== Glyceraldehyde-3-phosphate dehydrogenase (CTHT_0004880), Chaetomium thermophilum ==

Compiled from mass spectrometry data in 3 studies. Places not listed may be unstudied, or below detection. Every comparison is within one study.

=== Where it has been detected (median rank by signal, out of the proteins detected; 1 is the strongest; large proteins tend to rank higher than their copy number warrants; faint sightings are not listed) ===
cultured cells  no. 2 of 5000 (1 study)
mycelium  no. 9 of 3700 (1 study)

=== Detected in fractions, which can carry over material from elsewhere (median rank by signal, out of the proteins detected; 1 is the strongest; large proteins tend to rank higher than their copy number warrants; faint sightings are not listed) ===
cultured cells, high-molecular-weight SEC fractions  no. 460 of 3000 (1 study)